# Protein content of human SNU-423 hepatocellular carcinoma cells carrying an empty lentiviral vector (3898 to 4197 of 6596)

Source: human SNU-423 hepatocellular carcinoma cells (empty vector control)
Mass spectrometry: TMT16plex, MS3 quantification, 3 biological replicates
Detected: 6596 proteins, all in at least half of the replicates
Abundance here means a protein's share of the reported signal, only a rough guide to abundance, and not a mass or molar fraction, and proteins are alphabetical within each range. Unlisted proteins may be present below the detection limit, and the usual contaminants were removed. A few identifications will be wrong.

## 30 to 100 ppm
ABCB10 [Q9NRK6]
ACOT13 [Q9NPJ3]
ARHGEF12 [Q9NZN5]
ARL4C [P56559]
ASPM [Q8IZT6]
ATP13A3 [Q9H7F0]
BLOC1S1 [P78537]
CAVIN2 [O95810]
CCDC43 [Q96MW1]
CCDC88C [Q9P219]
CD276 [Q5ZPR3]
CENPK [Q9BS16]
CHMP2A [O43633]
CKLF [Q9UBR5]
COA6 [Q5JTJ3]
COQ9 [O75208]
CRELD2 [Q6UXH1]
CT45A10 [P0DMU9]
CWC27 [Q6UX04]
DIAPH2 [O60879]
DNAJC17 [Q9NVM6]
EARS2 [Q5JPH6]
ECD [O95905]
EEPD1 [Q7L9B9]
EI24 [O14681]
ENSA [O43768]
EP300 [Q09472]
FAT1 [Q14517]
FMNL3 [Q8IVF7]
GALM [Q96C23]
GFER [P55789]
GLRX [P35754]
GOSR2 [O14653]
GSPT2 [Q8IYD1]
GSTZ1 [O43708]
GTF2H1 [P32780]
IRS2 [Q9Y4H2]
ITSN2 [Q9NZM3]
LSM14B [Q9BX40]
MARK3 [P27448]
MED14 [O60244]
MPI [P34949]
MRPL30 [Q8TCC3]
MRPS11 [P82912]
NFATC2IP [Q8NCF5]
NFKBIE [O00221]
PEG10 [Q86TG7]
POLB [P06746]
PPOX [P50336]
PPP3R1 [P63098]
PTGR2 [Q8N8N7]
PVR [P15151]
RASSF7 [Q02833]
RELN [P78509]
RFX1 [P22670]
RING1 [Q06587]
RPL37 [P61927]
RPUSD3 [Q6P087]
SCARB1 [Q8WTV0]
SEC14L1 [Q92503]
SENP3 [Q9H4L4]
SGTB [Q96EQ0]
SHOC2 [Q9UQ13]
SIGLEC15 [Q6ZMC9]
SLC27A1 [Q6PCB7]
SLC44A1 [Q8WWI5]
SMAP2 [Q8WU79]
SMARCD1 [Q96GM5]
SORBS2 [O94875]
SPDL1 [Q96EA4]
STAP2 [Q9UGK3]
SUOX [P51687]
TAF6L [Q9Y6J9]
UEVLD [Q8IX04]
UNG [P13051]
USP32 [Q8NFA0]
VPS37B [Q9H9H4]
WWTR1 [Q9GZV5]
YTHDF1 [Q9BYJ9]
ZC3HAV1L [Q96H79]
ZMYM2 [Q9UBW7]
ZNF787 [Q6DD87]

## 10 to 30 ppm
AASS [Q9UDR5]
ACAP2 [Q15057]
AGO3 [Q9H9G7]
AGPAT5 [Q9NUQ2]
AGT [P01019]
AJUBA [Q96IF1]
ALG9 [Q9H6U8]
ARFIP2 [P53365]
ARMC10 [Q8N2F6]
ATG13 [O75143]
ATP5F1D [P30049]
ATP6V0A2 [Q9Y487]
ATP6V1E1 [P36543]
B4GALT1 [P15291]
BACC1 [Q8IXM2]
BAD [Q92934]
BRAT1 [Q6PJG6]
BRD7 [Q9NPI1]
C1D [Q13901]
CBX4 [O00257]
CCDC134 [Q9H6E4]
CDC42BPA [Q5VT25]
CDCA8 [Q53HL2]
CDK5 [Q00535]
CENPH [Q9H3R5]
CHCHD6 [Q9BRQ6]
CHM [P24386]
CLCN7 [P51798]
CLEC16A [Q2KHT3]
CLN5 [O75503]
CNOT11 [Q9UKZ1]
CNOT9 [Q92600]
COBLL1 [Q53SF7]
COL4A1 [P02462]
CPS1 [P31327]
CPVL [Q9H3G5]
CRTC1 [Q6UUV9]
CRYL1 [Q9Y2S2]
CWF19L2 [Q2TBE0]
CXorf38 [Q8TB03]
CYB5R4 [Q7L1T6]
DCAF8 [Q5TAQ9]
DCK [P27707]
DGLUCY [Q7Z3D6]
DHX35 [Q9H5Z1]
DIAPH3 [Q9NSV4]
DNAJC16 [Q9Y2G8]
DNASE2 [O00115]
DOCK9 [Q9BZ29]
DYRK1A [Q13627]
EIF1AD [Q8N9N8]
EIF2AK4 [Q9P2K8]
EIF4E [P06730]
EIF4E2 [O60573]
EML3 [Q32P44]
ENDOG [Q14249]
EP400 [Q96L91]
ERG28 [Q9UKR5]
ESS2 [Q96DF8]
EXD2 [Q9NVH0]
FAM120C [Q9NX05]
FAM234A [Q9H0X4]
FECH [P22830]
FGFR4 [P22455]
FHL1 [Q13642]
FOXJ3 [Q9UPW0]
GGA2 [Q9UJY4]
GLA [P06280]
GMEB2 [Q9UKD1]
GOLGA7 [Q7Z5G4]
GPR107 [Q5VW38]
GTF2H3 [Q13889]
HAUS2 [Q9NVX0]
HDHD3 [Q9BSH5]
HSPA2 [P54652]
HSPB8 [Q9UJY1]
IBA57 [Q5T440]
IFI30 [P13284]
IKBKB [O14920]
IL6ST [P40189]
INTS14 [Q96SY0]
INTS8 [Q75QN2]
IRF3 [Q14653]
ITGB3 [P05106]
KDM5A [P29375]
KNL1 [Q8NG31]
KYNU [Q16719]
LPGAT1 [Q92604]
MANBAL [Q9NQG1]
MAP1LC3B [Q9GZQ8]
MAPKAPK3 [Q16644]
MCEE [Q96PE7]
MED19 [A0JLT2]
MFGE8 [Q08431]
MIER1 [Q8N108]
MLYCD [O95822]
MOSPD2 [Q8NHP6]
MRPL20 [Q9BYC9]
MRPL41 [Q8IXM3]
MRPL58 [Q14197]
MSRA [Q9UJ68]
MTERF3 [Q96E29]
MTRR [Q9UBK8]
MYO5A [Q9Y4I1]
NAGLU [P54802]
NDUFA11 [Q86Y39]
NDUFS6 [O75380]
NECTIN2 [Q92692]
NME3 [Q13232]
NMNAT1 [Q9HAN9]
NSUN7 [Q8NE18]
NT5C [Q8TCD5]
NUBP2 [Q9Y5Y2]
NUCKS1 [Q9H1E3]
NUDT1 [P36639]
OARD1 [Q9Y530]
OBSL1 [O75147]
OCLN [Q16625]
OGFOD3 [Q6PK18]
OTUD5 [Q96G74]
OTUD6B [Q8N6M0]
PAIP1 [Q9H074]
PCGF6 [Q9BYE7]
PDE4DIP [Q5VU43]
PGM2L1 [Q6PCE3]
PHKA2 [P46019]
PIP4P1 [Q86T03]
PKN1 [Q16512]
PKP4 [Q99569]
PLXNA1 [Q9UIW2]
POLR1F [Q3B726]
PPP1R11 [O60927]
PPP6R1 [Q9UPN7]
PRMT9 [Q6P2P2]
PRPSAP2 [O60256]
PRR11 [Q96HE9]
PRR36 [Q9H6K5]
PRXL2A [Q9BRX8]
PRXL2B [Q8TBF2]
PTCD1 [O75127]
PTMA [P06454]
PTPN2 [P17706]
PYCR3 [Q53H96]
QTRT2 [Q9H974]
RAB27A [P51159]
RAB9A [P51151]
RABGGTA [Q92696]
RALGAPA2 [Q2PPJ7]
RAP2B [P61225]
RBFOX1 [Q9NWB1]
RCC1L [Q96I51]
RHBDF2 [Q6PJF5]
RHOC [P08134]
RIOK3 [O14730]
RIPK2 [O43353]
RMND1 [Q9NWS8]
RNF25 [Q96BH1]
RPAP1 [Q9BWH6]
RSL24D1 [Q9UHA3]
RUFY2 [Q8WXA3]
RUSF1 [Q96GQ5]
SBF1 [O95248]
SCARB2 [Q14108]
SCO2 [O43819]
SEPTIN6 [Q14141]
SFXN4 [Q6P4A7]
SHPK [Q9UHJ6]
SIPA1L3 [O60292]
SIRT1 [Q96EB6]
SLC12A4 [Q9UP95]
SMAP1 [Q8IYB5]
SOAT1 [P35610]
SORBS3 [O60504]
SP1 [P08047]
SPG21 [Q9NZD8]
SPTLC2 [O15270]
SRP19 [P09132]
SRPK2 [P78362]
STAM2 [O75886]
STBD1 [O95210]
STK39 [Q9UEW8]
STX12 [Q86Y82]
SYNGR2 [O43760]
TBC1D10A [Q9BXI6]
TCEAL3 [Q969E4]
TIMM17B [O60830]
TIMM29 [Q9BSF4]
TIMMDC1 [Q9NPL8]
TMA16 [Q96EY4]
TMEM132A [Q24JP5]
TMEM223 [A0PJW6]
TNIP1 [Q15025]
TOE1 [Q96GM8]
TRAM2 [Q15035]
TRIM55 [Q9BYV6]
TRMT2B [Q96GJ1]
TSC22D2 [O75157]
TUBAL3 [A6NHL2]
TUBGCP4 [Q9UGJ1]
TYK2 [P29597]
UBAC2 [Q8NBM4]
UBQLN1 [Q9UMX0]
UBR1 [Q8IWV7]
UFC1 [Q9Y3C8]
UGCG [Q16739]
UQCC1 [Q9NVA1]
UQCR10 [Q9UDW1]
URGCP [Q8TCY9]
VAMP7 [P51809]
VPS26B [Q4G0F5]
VPS36 [Q86VN1]
VPS37A [Q8NEZ2]
WDR81 [Q562E7]
ZFAND2B [Q8WV99]
ZNF281 [Q9Y2X9]
ZNF384 [Q8TF68]
ZNF451 [Q9Y4E5]
ZNF579 [Q8NAF0]